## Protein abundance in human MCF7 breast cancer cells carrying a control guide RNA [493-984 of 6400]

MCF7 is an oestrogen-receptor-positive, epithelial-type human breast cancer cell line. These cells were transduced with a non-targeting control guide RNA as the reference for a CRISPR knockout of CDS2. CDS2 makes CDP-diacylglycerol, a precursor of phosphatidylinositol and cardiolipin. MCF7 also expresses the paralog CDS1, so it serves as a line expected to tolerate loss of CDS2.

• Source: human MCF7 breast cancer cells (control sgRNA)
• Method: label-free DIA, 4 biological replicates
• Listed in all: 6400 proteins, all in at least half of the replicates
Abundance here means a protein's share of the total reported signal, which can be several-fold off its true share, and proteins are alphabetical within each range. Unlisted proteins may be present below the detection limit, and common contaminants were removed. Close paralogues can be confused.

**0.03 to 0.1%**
• AP2B1/AP1B1 (AP-2 complex subunit beta)
• ARPC5L (Actin-related protein 2/3 complex subunit 5-like protein)
• BUB3 (Mitotic checkpoint protein BUB3)
• CALU (Calumenin)
• CAND1 (Cullin-associated NEDD8-dissociated protein 1)
• CAPNS1 (Calpain small subunit 1)
• CIRBP (Cold-inducible RNA-binding protein)
• CNDP2 (Cytosolic non-specific dipeptidase)
• COX5B (Cytochrome c oxidase subunit 5B, mitochondrial)
• DBI (Acyl-CoA-binding protein)
• DCXR (L-xylulose reductase)
• DECR1 (2,4-dienoyl-CoA reductase [(3E)-enoyl-CoA-producing], mitochondrial)
• EIF3A (Eukaryotic translation initiation factor 3 subunit A)
• EIF3G (Eukaryotic translation initiation factor 3 subunit G)
• EIF4G1 (Eukaryotic translation initiation factor 4 gamma 1)
• EPRS1 (Bifunctional glutamate/proline--tRNA ligase)
• GATAD1 (GATA zinc finger domain-containing protein 1)
• GLS2 (Glutaminase liver isoform, mitochondrial)
• GLUD1 (Glutamate dehydrogenase 1, mitochondrial)
• GNAI3 (Guanine nucleotide-binding protein G(i) subunit alpha-3)
• HSPH1 (Heat shock protein 105 kDa)
• IMPDH2 (Inosine-5'-monophosphate dehydrogenase 2)
• JPT2 (Jupiter microtubule associated homolog 2)
• KANK2 (KN motif and ankyrin repeat domain-containing protein 2)
• LAMP1 (Lysosome-associated membrane glycoprotein 1)
• LMNB2 (Lamin-B2)
• MAGOH/MAGOHB (Protein mago nashi homolog)
• NEDD8 (Ubiquitin-like protein NEDD8)
• NLN (Neurolysin, mitochondrial)
• NOP58 (Nucleolar protein 58)
• OLA1 (Obg-like ATPase 1)
• PGAM5 (Serine/threonine-protein phosphatase PGAM5, mitochondrial)
• PPP1CA (Serine/threonine-protein phosphatase PP1-alpha catalytic subunit)
• PRPF19 (Pre-mRNA-processing factor 19)
• PSMB5 (Proteasome subunit beta type-5)
• PSMB7 (Proteasome subunit beta type-7)
• PSMD13 (26S proteasome non-ATPase regulatory subunit 13)
• PTPA (Serine/threonine-protein phosphatase 2A activator)
• RAB3D (Ras-related protein Rab-3D)
• RPA1 (Replication protein A 70 kDa DNA-binding subunit)
• RPL36 (Large ribosomal subunit protein eL36)
• RRP1 (Ribosomal RNA processing protein 1 homolog A)
• SEC22B (Vesicle-trafficking protein SEC22b)
• SF3B2 (Splicing factor 3B subunit 2)
• SNRPF (Small nuclear ribonucleoprotein F)
• SSB (Lupus La protein)
• STMN1 (Stathmin)
• TARS1 (Threonine--tRNA ligase 1, cytoplasmic)
• UQCRC2 (Cytochrome b-c1 complex subunit 2, mitochondrial)
• UQCRFS1 (Cytochrome b-c1 complex subunit Rieske, mitochondrial)
• USP5 (Ubiquitin carboxyl-terminal hydrolase 5)
• VARS1 (Valine--tRNA ligase)
• YBX3/YBX1/YBX2 (Y-box-binding protein 3)

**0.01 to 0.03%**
• AAAS (Aladin)
• ABAT (4-aminobutyrate aminotransferase, mitochondrial)
• ABCE1 (ATP-binding cassette sub-family E member 1)
• ABCF1 (ATP-binding cassette sub-family F member 1)
• ABHD11 (sn-1-specific diacylglycerol lipase ABHD11)
• ACAA1 (3-ketoacyl-CoA thiolase, peroxisomal)
• ACAA2 (3-ketoacyl-CoA thiolase, mitochondrial)
• ACADVL (Very long-chain specific acyl-CoA dehydrogenase, mitochondrial)
• ACAT2 (Acetyl-CoA acetyltransferase, cytosolic)
• ACO2 (Aconitate hydratase, mitochondrial)
• ACOT13 (Acyl-coenzyme A thioesterase 13)
• ACOT7 (Cytosolic acyl coenzyme A thioester hydrolase)
• ACP1 (Low molecular weight phosphotyrosine protein phosphatase)
• ADH5 (Alcohol dehydrogenase class-3)
• ADI1 (Acireductone dioxygenase)
• ADPGK (ADP-dependent glucokinase)
• ADRM1 (Proteasomal ubiquitin receptor ADRM1)
• AIFM1 (Apoptosis-inducing factor 1, mitochondrial)
• AIMP1 (Aminoacyl tRNA synthase complex-interacting multifunctional protein 1)
• AIP (AH receptor-interacting protein)
• AK2 (Adenylate kinase 2, mitochondrial)
• AK3 (GTP:AMP phosphotransferase AK3, mitochondrial)
• ALDH18A1 (Delta-1-pyrroline-5-carboxylate synthase)
• ALDH6A1 (Methylmalonate-semialdehyde/malonate-semialdehyde dehydrogenase [acylating], mitochondrial)
• ALYREF (THO complex subunit 4)
• ANXA11 (Annexin A11)
• ANXA3 (Annexin A3)
• ANXA4 (Annexin A4)
• ANXA7 (Annexin A7)
• AP1B1 (AP-1 complex subunit beta-1)
• AP2M1 (AP-2 complex subunit mu)
• AP2S1 (AP-2 complex subunit sigma)
• APEH (Acylamino-acid-releasing enzyme)
• API5 (Apoptosis inhibitor 5)
• ARCN1 (Coatomer subunit delta)
• ARF4 (ADP-ribosylation factor 4)
• ARF6 (ADP-ribosylation factor 6)
• ARHGAP1 (Rho GTPase-activating protein 1)
• ARL1 (ADP-ribosylation factor-like protein 1)
• ARL3 (ADP-ribosylation factor-like protein 3)
• ARL6IP1 (ADP-ribosylation factor-like protein 6-interacting protein 1)
• ARL8A/ARL8B (ADP-ribosylation factor-like protein 8A)
• ARL8B (ADP-ribosylation factor-like protein 8B)
• ARMT1 (Damage-control phosphatase ARMT1)
• ARPC1B (Actin-related protein 2/3 complex subunit 1B)
• ARPC5 (Actin-related protein 2/3 complex subunit 5)
• ATAD2 (ATPase family AAA domain-containing protein 2)
• ATOX1 (Copper transport protein ATOX1)
• ATP2A2 (Sarcoplasmic/endoplasmic reticulum calcium ATPase 2)
• ATP2A3 (Sarcoplasmic/endoplasmic reticulum calcium ATPase 3)
• ATP5F1E/ATP5F1EP2 (ATP synthase F(1) complex subunit epsilon, mitochondrial)
• ATP5MC1/ATP5MC3/ATP5MC2 (ATP synthase F(0) complex subunit C1, mitochondrial)
• ATP5ME (ATP synthase F(0) complex subunit e, mitochondrial)
• ATP5MJ (ATP synthase F(0) complex subunit j, mitochondrial)
• ATP6V0D1 (V-type proton ATPase subunit d 1)
• BAG3 (BAG family molecular chaperone regulator 3)
• BAG6 (Large proline-rich protein BAG6)
• BANF1 (Barrier-to-autointegration factor)
• BLVRA (Biliverdin reductase A)
• BTF3 (Transcription factor BTF3)
• BTF3L4 (Transcription factor BTF3 homolog 4)
• BZW1 (eIF5-mimic protein 2)
• C11orf98 (Uncharacterized protein C11orf98)
• C1QBP (Complement component 1 Q subcomponent-binding protein, mitochondrial)
• CACYBP (Calcyclin-binding protein)
• CAD (Multifunctional protein CAD)
• CAPRIN1 (Caprin-1)
• CAPZA2 (F-actin-capping protein subunit alpha-2)
• CBR1 (Carbonyl reductase [NADPH] 1)
• CCAR2 (Cell cycle and apoptosis regulator protein 2)
• CCT6A (T-complex protein 1 subunit zeta)
• CD47 (Leukocyte surface antigen CD47)
• CD9 (CD9 antigen)
• CDC37 (Hsp90 co-chaperone Cdc37)
• CDIPT (CDP-diacylglycerol--inositol 3-phosphatidyltransferase)
• CDK1 (Cyclin-dependent kinase 1)
• CDV3 (Protein CDV3 homolog)
• CERS2 (Ceramide synthase 2)
• CHCHD3 (MICOS complex subunit MIC19)
• CHLSN (Protein cholesin)
• CHMP1A (Charged multivesicular body protein 1a)
• CHMP4B (Charged multivesicular body protein 4b)
• CKMT1A (Creatine kinase U-type, mitochondrial)
• CLIC3 (Chloride intracellular channel protein 3)
• CLPTM1 (Putative lipid scramblase CLPTM1)
• CLTB (Clathrin light chain B)
• CNBP (CCHC-type zinc finger nucleic acid binding protein)
• CNPY2 (Protein canopy homolog 2)
• COMT (Catechol O-methyltransferase)
• COPA (Coatomer subunit alpha)
• COPB1 (Coatomer subunit beta)
• COPB2 (Coatomer subunit beta')
• COPG1 (Coatomer subunit gamma-1)
• COPZ1 (Coatomer subunit zeta-1)
• CORO1B (Coronin-1B)
• COX5A (Cytochrome c oxidase subunit 5A, mitochondrial)
• CPT1A (Carnitine O-palmitoyltransferase 1, liver isoform)
• CSDE1 (Cold shock domain-containing protein E1)
• CSNK1A1 (Casein kinase I isoform alpha)
• CSNK2A1 (Casein kinase II subunit alpha)
• CTNNA1 (Catenin alpha-1)
• CUX1 (Homeobox protein cut-like 1)
• CXorf38 (Uncharacterized protein CXorf38)
• CYB5R3 (NADH-cytochrome b5 reductase 3)
• CYC1 (Cytochrome c1, heme protein, mitochondrial)
• CYCS (Cytochrome c)
• CYRIB (CYFIP-related Rac1 interactor B)
• DAD1 (Dolichyl-diphosphooligosaccharide--protein glycosyltransferase subunit DAD1)
• DAZAP1 (DAZ-associated protein 1)
• DCTN2 (Dynactin subunit 2)
• DCTPP1 (dCTP pyrophosphatase 1)
• DDAH2 (Putative hydrolase DDAH2)
• DDB1 (DNA damage-binding protein 1)
• DDRGK1 (DDRGK domain-containing protein 1)
• DDX1 (ATP-dependent RNA helicase DDX1)
• DDX17 (Probable ATP-dependent RNA helicase DDX17)
• DDX21 (Nucleolar RNA helicase 2)
• DDX6 (Probable ATP-dependent RNA helicase DDX6)
• DERL1 (Derlin-1)
• DHX15 (ATP-dependent RNA helicase DHX15)
• DKC1 (H/ACA ribonucleoprotein complex subunit DKC1)
• DNAJA2 (DnaJ homolog subfamily A member 2)
• DNAJC8 (DnaJ homolog subfamily C member 8)
• DNM1 (Dynamin-1)
• DNM2/DNM1 (Dynamin-2)
• DNPH1 (5-hydroxymethyl-dUMP N-hydrolase)
• DPM1 (Dolichol-phosphate mannosyltransferase subunit 1)
• DPYSL2 (Dihydropyrimidinase-related protein 2)
• DTYMK (Thymidylate kinase)
• DUT (Deoxyuridine 5'-triphosphate nucleotidohydrolase, mitochondrial)
• DYNC1H1 (Cytoplasmic dynein 1 heavy chain 1)
• EBP (3-beta-hydroxysteroid-Delta(8),Delta(7)-isomerase)
• ECI1 (Enoyl-CoA delta isomerase 1, mitochondrial)
• EDF1 (Endothelial differentiation-related factor 1)
• EFTUD2 (116 kDa U5 small nuclear ribonucleoprotein component)
• EIF2S2 (Eukaryotic translation initiation factor 2 subunit 2)
• EIF2S3 (Eukaryotic translation initiation factor 2 subunit 3)
• EIF3C (Eukaryotic translation initiation factor 3 subunit C)
• EIF3D (Eukaryotic translation initiation factor 3 subunit D)
• EIF3E (Eukaryotic translation initiation factor 3 subunit E)
• EIF3I (Eukaryotic translation initiation factor 3 subunit I)
• EIF3K (Eukaryotic translation initiation factor 3 subunit K)
• EIF4G3/EIF4G1 (Eukaryotic translation initiation factor 4 gamma 3)
• EIF5 (Eukaryotic translation initiation factor 5)
• EIF6 (Eukaryotic translation initiation factor 6)
• ELAVL1 (ELAV-like protein 1)
• ELOA (Elongin-A)
• ELOB (Elongin-B)
• ENSA (Alpha-endosulfine)
• EPCAM (Epithelial cell adhesion molecule)
• EPHX1 (Epoxide hydrolase 1)
• ERG28 (Ergosterol biosynthetic protein 28 homolog)
• ERGIC1 (Endoplasmic reticulum-Golgi intermediate compartment protein 1)
• ERMP1 (Endoplasmic reticulum metallopeptidase 1)
• ERO1A (ERO1-like protein alpha)
• ERP44 (Endoplasmic reticulum resident protein 44)
• ESYT1 (Extended synaptotagmin-1)
• ETF1 (Eukaryotic peptide chain release factor subunit 1)
• FAF2 (FAS-associated factor 2)
• FCF1 (rRNA-processing protein FCF1 homolog)
• FDPS (Farnesyl pyrophosphate synthase)
• FDXR (NADPH:adrenodoxin oxidoreductase, mitochondrial)
• FEN1 (Flap endonuclease 1)
• FH (Fumarate hydratase, mitochondrial)
• FIS1 (Mitochondrial fission 1 protein)
• FKBP15 (FK506-binding protein 15)
• FKBP2 (Peptidyl-prolyl cis-trans isomerase FKBP2)
• FTSJ3 (pre-rRNA 2'-O-ribose RNA methyltransferase FTSJ3)
• FUBP3 (Far upstream element-binding protein 3)
• FXR1/FXR2/FMR1 (RNA-binding protein FXR1)
• GALK1 (Galactokinase)
• GAR1 (H/ACA ribonucleoprotein complex subunit 1)
• GBF1 (Golgi-specific brefeldin A-resistance guanine nucleotide exchange factor 1)
• GCN1 (Stalled ribosome sensor GCN1)
• GET3 (ATPase GET3)
• GFUS (GDP-L-fucose synthase)
• GLO1 (Lactoylglutathione lyase)
• GLRX3 (Glutaredoxin-3)
• GMFB (Glia maturation factor beta)
• GNAI2/GNAI3 (Guanine nucleotide-binding protein G(i) subunit alpha-2)
• GNS (N-acetylglucosamine-6-sulfatase)
• GOT1 (Aspartate aminotransferase, cytoplasmic)
• GPD2 (Glycerol-3-phosphate dehydrogenase, mitochondrial)
• GPRC5A (Retinoic acid-induced protein 3)
• GRB2 (Growth factor receptor-bound protein 2)
• GRPEL1 (GrpE protein homolog 1, mitochondrial)
• GRSF1 (G-rich sequence factor 1)
• GSPT1 (Eukaryotic peptide chain release factor GTP-binding subunit ERF3A)
• GSR (Glutathione reductase, mitochondrial)
• GSS (Glutathione synthetase)
• GSTK1 (Glutathione S-transferase kappa 1)
• GTF2I (General transcription factor II-I)
• GYG1 (Glycogenin-1)
• H1-3 (Histone H1.3)
• H1-4 (Histone H1.4)
• HADH (Hydroxyacyl-coenzyme A dehydrogenase, mitochondrial)
• HARS1/HARS2 (Histidine--tRNA ligase, cytoplasmic)
• HCFC1 (Host cell factor 1)
• HDAC7 (Histone deacetylase 7)
• HDLBP (Vigilin)
• HEBP1 (Heme-binding protein 1)
• HMGA1 (High mobility group protein HMG-I/HMG-Y)
• HNRNPDL (Heterogeneous nuclear ribonucleoprotein D-like)
• HNRNPH2 (Heterogeneous nuclear ribonucleoprotein H2)
• HNRNPUL1 (Heterogeneous nuclear ribonucleoprotein U-like protein 1)
• HNRNPUL2 (Heterogeneous nuclear ribonucleoprotein U-like protein 2)
• HP1BP3 (Heterochromatin protein 1-binding protein 3)
• HPRT1 (Hypoxanthine-guanine phosphoribosyltransferase)
• HSD17B4 (Peroxisomal multifunctional enzyme type 2)
• HTATSF1 (17S U2 SnRNP complex component HTATSF1)
• HYOU1 (Hypoxia up-regulated protein 1)
• IDE (Insulin-degrading enzyme)
• IDH1 (Isocitrate dehydrogenase [NADP] cytoplasmic)
• IDH3A (Isocitrate dehydrogenase [NAD] subunit alpha, mitochondrial)
• IDI1 (Isopentenyl-diphosphate Delta-isomerase 1)
• IMMT (MICOS complex subunit MIC60)
• IPO4 (Importin-4)
• ITGA2 (Integrin alpha-2)
• ITGB1 (Integrin beta-1)
• ITPRID2 (Protein ITPRID2)
• JPT1 (Jupiter microtubule associated homolog 1)
• KARS1 (Lysine--tRNA ligase)
• KIF5B (Kinesin-1 heavy chain)
• KRR1 (KRR1 small subunit processome component homolog)
• LETM1 (Mitochondrial proton/calcium exchanger protein)
• LLGL2 (LLGL scribble cell polarity complex component 2)
• LTA4H (Leukotriene A-4 hydrolase)
• LXN (Latexin)
• MAL2 (Protein MAL2)
• MAP4 (Microtubule-associated protein 4)
• MAPK3 (Mitogen-activated protein kinase 3)
• MARS1 (Methionine--tRNA ligase, cytoplasmic)
• MAVS (Mitochondrial antiviral-signaling protein)
• MBOAT7 (Membrane-bound acylglycerophosphatidylinositol O-acyltransferase MBOAT7)
• MCCC2 (Methylcrotonoyl-CoA carboxylase beta chain, mitochondrial)
• MCM2 (DNA replication licensing factor MCM2)
• MCM4 (DNA replication licensing factor MCM4)
• MCM5 (DNA replication licensing factor MCM5)
• MCM6 (DNA replication licensing factor MCM6)
• MCM7 (DNA replication licensing factor MCM7)
• MGST1 (Microsomal glutathione S-transferase 1)
• MGST2 (Microsomal glutathione S-transferase 2)
• MRPL12 (Large ribosomal subunit protein bL12m)
• MTHFD2 (Bifunctional methylenetetrahydrofolate dehydrogenase/cyclohydrolase, mitochondrial)
• MTPN (Myotrophin)
• MYDGF (Myeloid-derived growth factor)
• MYH14 (Myosin-14)
• MYO1C (Unconventional myosin-Ic)
• MYOF (Myoferlin)
• NANS (N-acetylneuraminate-9-phosphate synthase)
• NAP1L1/NAP1L4 (Nucleosome assembly protein 1-like 1)
• NARS1 (Asparagine--tRNA ligase, cytoplasmic)
• NASP (Nuclear autoantigenic sperm protein)
• NAXE (NAD(P)H-hydrate epimerase)
• NDUFA4 (Cytochrome c oxidase subunit NDUFA4)
• NDUFS3 (NADH dehydrogenase [ubiquinone] iron-sulfur protein 3, mitochondrial)
• NOMO3/NOMO1 (BOS complex subunit NOMO3)
• NOP2 (28S rRNA (cytosine(4447)-C(5))-methyltransferase)
• NOP56 (Nucleolar protein 56)
• NPLOC4 (Nuclear protein localization protein 4 homolog)
• NSDHL (Sterol-4-alpha-carboxylate 3-dehydrogenase, decarboxylating)
• NSF (Vesicle-fusing ATPase)
• NT5C2 (Cytosolic purine 5'-nucleotidase)
• NUCB2 (Nucleobindin-2)
• NUMA1 (Nuclear mitotic apparatus protein 1)
• NUP93 (Nuclear pore complex protein Nup93)
• OAT (Ornithine aminotransferase, mitochondrial)
• ORMDL2 (ORM1-like protein 2)
• OTUB1 (Ubiquitin thioesterase OTUB1)
• PABPN1 (Polyadenylate-binding protein 2)
• PAFAH1B3 (Platelet-activating factor acetylhydrolase IB subunit alpha1)
• PAK2 (Serine/threonine-protein kinase PAK 2)
• PAPSS2 (Bifunctional 3'-phosphoadenosine 5'-phosphosulfate synthase 2)
• PARP1 (Poly [ADP-ribose] polymerase 1)
• PCBD1 (Pterin-4-alpha-carbinolamine dehydratase)
• PCK2 (Phosphoenolpyruvate carboxykinase [GTP], mitochondrial)
• PCYOX1 (Prenylcysteine oxidase 1)
• PDCD10 (Programmed cell death protein 10)
• PDHB (Pyruvate dehydrogenase E1 component subunit beta, mitochondrial)
• PFDN1 (Prefoldin subunit 1)
• PFDN2 (Prefoldin subunit 2)
• PGLS (6-phosphogluconolactonase)
• PGP (Glycerol-3-phosphate phosphatase)
• PHYKPL (5-phosphohydroxy-L-lysine phospho-lyase)
• PODXL (Podocalyxin)
• POR (NADPH--cytochrome P450 reductase)
• POTEB3/POTEC/POTEJ (POTE ankyrin domain family member B3)
• PPA1 (Inorganic pyrophosphatase)
• PPIF (Peptidyl-prolyl cis-trans isomerase F, mitochondrial)
• PPM1G (Protein phosphatase 1G)
• PPP1CB (Serine/threonine-protein phosphatase PP1-beta catalytic subunit)
• PPP3CA (Protein phosphatase 3 catalytic subunit alpha)
• PPP3CB/PPP3CA (Serine/threonine-protein phosphatase 2B catalytic subunit beta isoform)
• PRDX4 (Peroxiredoxin-4)
• PREB (Guanine nucleotide-exchange factor SEC12)
• PREX1 (Phosphatidylinositol 3,4,5-trisphosphate-dependent Rac exchanger 1 protein)
• PRMT1 (Protein arginine N-methyltransferase 1)
• PRMT5 (Protein arginine N-methyltransferase 5)
• PRPF3 (U4/U6 small nuclear ribonucleoprotein Prp3)
• PRPF6 (Pre-mRNA-processing factor 6)
• PRPF8 (Pre-mRNA-processing-splicing factor 8)
• PSMB3 (Proteasome subunit beta type-3)
• PSMC2 (26S proteasome regulatory subunit 7)
• PSMC3 (26S proteasome regulatory subunit 6A)
• PSMC4 (26S proteasome regulatory subunit 6B)
• PSMC5 (26S proteasome regulatory subunit 8)
• PSMC6 (26S proteasome regulatory subunit 10B)
• PSMD1 (26S proteasome non-ATPase regulatory subunit 1)
• PSMD11 (26S proteasome non-ATPase regulatory subunit 11)
• PSMD2 (26S proteasome non-ATPase regulatory subunit 2)
• PSMD3 (26S proteasome non-ATPase regulatory subunit 3)
• PSMD7 (26S proteasome non-ATPase regulatory subunit 7)
• PSMD8 (26S proteasome non-ATPase regulatory subunit 8)
• PSME2 (Proteasome activator complex subunit 2)
• PSME3 (Proteasome activator complex subunit 3)
• PTMS (Parathymosin)
• PYCR1/PYCR2 (Pyrroline-5-carboxylate reductase 1, mitochondrial)
• PYGB (Glycogen phosphorylase, brain form)
• RAB10 (Ras-related protein Rab-10)
• RAB21 (Ras-related protein Rab-21)
• RABGAP1 (Rab GTPase-activating protein 1)
• RAC1 (Ras-related C3 botulinum toxin substrate 1)
• RALY (RNA-binding protein Raly)
• RARS1 (Arginine--tRNA ligase, cytoplasmic)
• RBBP7 (Histone-binding protein RBBP7)
• RBM14 (RNA-binding protein 14)
• RBM39 (RNA-binding protein 39)
• RBM4 (RNA-binding protein 4)
• RBM4B/RBM4 (RNA-binding protein 4B)
• RCC1 (Regulator of chromosome condensation)
• RHOA (Transforming protein RhoA)
• RHOT2 (Mitochondrial Rho GTPase 2)
• RPL37 (Large ribosomal subunit protein eL37)
• RPL39/RPL39P5 (Large ribosomal subunit protein eL39)
• RPS24 (Small ribosomal subunit protein eS24)
• RPS6KB1 (Ribosomal protein S6 kinase beta-1)
• RRBP1 (Ribosome-binding protein 1)
• RTCB (RNA-splicing ligase RtcB homolog)
• RTN3 (Reticulon-3)
• RTRAF (RNA transcription, translation and transport factor protein)
• RUVBL1 (RuvB-like 1)
• RUVBL2 (RuvB-like 2)
• S100A10 (Protein S100-A10)
• S100A14 (Protein S100-A14)
• S100A16 (Protein S100-A16)
• S100A6 (Protein S100-A6)
• S100P (Protein S100-P)
• SAP18 (Histone deacetylase complex subunit SAP18)
• SARNP (SAP domain-containing ribonucleoprotein)
• SARS1 (Serine--tRNA ligase, cytoplasmic)
• SCCPDH (Saccharopine dehydrogenase-like oxidoreductase)
• SEC11A (Signal peptidase complex catalytic subunit SEC11A)
• SEC24C (Protein transport protein Sec24C)
• SEC61A1 (Protein transport protein Sec61 subunit alpha isoform 1)
• SELENBP1 (Methanethiol oxidase)
• SEPTIN2 (Septin-2)
• SERF2 (Small EDRK-rich factor 2)
• SERPINB6 (Serpin B6)
• SF3A2 (Splicing factor 3A subunit 2)
• SF3B1 (Splicing factor 3B subunit 1)
• SH3BGRL3 (SH3 domain-binding glutamic acid-rich-like protein 3)
• SKP1 (S-phase kinase-associated protein 1)
• SLC1A5 (Neutral amino acid transporter B(0))
• SLC25A11 (Mitochondrial 2-oxoglutarate/malate carrier protein)
• SLC2A1 (Solute carrier family 2, facilitated glucose transporter member 1)
• SMARCA5 (SWI/SNF-related matrix-associated actin-dependent regulator of chromatin subfamily A member 5)
• SMS (Spermine synthase)
• SNRNP200 (U5 small nuclear ribonucleoprotein 200 kDa helicase)
• SNRNP70 (U1 small nuclear ribonucleoprotein 70 kDa)
• SNRPA1 (U2 small nuclear ribonucleoprotein A')
• SNRPD3 (Small nuclear ribonucleoprotein Sm D3)
• SNU13 (NHP2-like protein 1)
• SORD (Sorbitol dehydrogenase)
• SPCS2 (Signal peptidase complex subunit 2)
• SPR (Sepiapterin reductase)
• SPTBN1 (Spectrin beta chain, non-erythrocytic 1)
• SRI (Sorcin)
• SRM (Spermidine synthase)
• SRP14 (Signal recognition particle 14 kDa protein)
• SRP54 (Signal recognition particle subunit SRP54)
• SRPRB (Signal recognition particle receptor subunit beta)
• SRSF10 (Serine/arginine-rich splicing factor 10)
• SRSF6 (Serine/arginine-rich splicing factor 6)
• SRSF9 (Serine/arginine-rich splicing factor 9)
• SSR1 (Translocon-associated protein subunit alpha)
• SSRP1 (FACT complex subunit SSRP1)
• STT3A (Dolichyl-diphosphooligosaccharide--protein glycosyltransferase subunit STT3A)
• STT3B (Dolichyl-diphosphooligosaccharide--protein glycosyltransferase subunit STT3B)
• STUB1 (E3 ubiquitin-protein ligase CHIP)
• SUCLA2 (Succinate--CoA ligase [ADP-forming] subunit beta, mitochondrial)
• SUCLG1 (Succinate--CoA ligase [ADP/GDP-forming] subunit alpha, mitochondrial)
• SULT2B1 (Sulfotransferase 2B1)
• SUMO1 (Small ubiquitin-related modifier 1)
• SUPT16H (FACT complex subunit SPT16)
• SYNJ2BP (Synaptojanin-2-binding protein)
• TAF15 (TATA-binding protein-associated factor 2N)
• TANC2 (Protein TANC2)
• TARDBP (TAR DNA-binding protein 43)
• TBCB (Tubulin-folding cofactor B)
• TCOF1 (Treacle protein)
• TCP1 (T-complex protein 1 subunit alpha)
• TECR (Very-long-chain enoyl-CoA reductase)
• TFG (Protein TFG)
• THRAP3 (Thyroid hormone receptor-associated protein 3)
• TLN1 (Talin-1)
• TM9SF4 (Transmembrane 9 superfamily member 4)
• TMA7 (Translation machinery-associated protein 7)
• TMED2 (Transmembrane emp24 domain-containing protein 2)
• TMED9 (Transmembrane emp24 domain-containing protein 9)
• TMEM43 (Transmembrane protein 43)
• TMEM97 (Sigma intracellular receptor 2)
• TNPO2 (Transportin-2)
• TPD52L1 (Tumor protein D53)
• TRA2B (Transformer-2 protein homolog beta)
• TRIQK (Triple QxxK/R motif-containing protein)
• TRIR (Telomerase RNA component interacting RNase)
• TSFM (Elongation factor Ts, mitochondrial)
• TSN (Translin)
• UBE2L3 (Ubiquitin-conjugating enzyme E2 L3)
• UBE2M (NEDD8-conjugating enzyme Ubc12)
• UBE2O ((E3-independent) E2 ubiquitin-conjugating enzyme)
• UBE2V2 (Ubiquitin-conjugating enzyme E2 variant 2)
• UBE2Z (Ubiquitin-conjugating enzyme E2 Z)
• UBTF (Nucleolar transcription factor 1)
• UFD1 (Ubiquitin recognition factor in ER-associated degradation protein 1)
• UGP2 (UTP--glucose-1-phosphate uridylyltransferase)
• UQCR10 (Cytochrome b-c1 complex subunit 9)
• UQCRB (Cytochrome b-c1 complex subunit 7)
• VAMP8 (Vesicle-associated membrane protein 8)
• VAPA (Vesicle-associated membrane protein-associated protein A)
• VASP (Vasodilator-stimulated phosphoprotein)
• VPS26A (Vacuolar protein sorting-associated protein 26A)
• VPS35 (Vacuolar protein sorting-associated protein 35)
• WDR1 (WD repeat-containing protein 1)
• WDR11 (WD repeat-containing protein 11)
• XPO1 (Exportin-1)
• XRN2 (5'-3' exoribonuclease 2)
• YARS1 (Tyrosine--tRNA ligase, cytoplasmic)
• ZMPSTE24 (CAAX prenyl protease 1 homolog)